== LVRN (Aminopeptidase Q), Homo sapiens ==

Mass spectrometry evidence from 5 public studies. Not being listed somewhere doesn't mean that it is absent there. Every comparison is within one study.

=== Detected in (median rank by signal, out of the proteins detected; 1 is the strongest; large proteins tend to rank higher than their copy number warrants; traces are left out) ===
* chorionic villi | rank 560 of 1500 (1 study)
* decidua | rank 1100 of 1900 (1 study)
* brain | rank 2300 of 3800 (1 study)

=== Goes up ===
* term vs second trimester gestation [extracellular vesicles isolated from human amniotic fluid]: quantified only in Term (n=6)

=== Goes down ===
* 10 µM TCBPA vs DMSO (8 days) [in vitro differentiated human SGBS adipocytes]: 2.1× (n=4)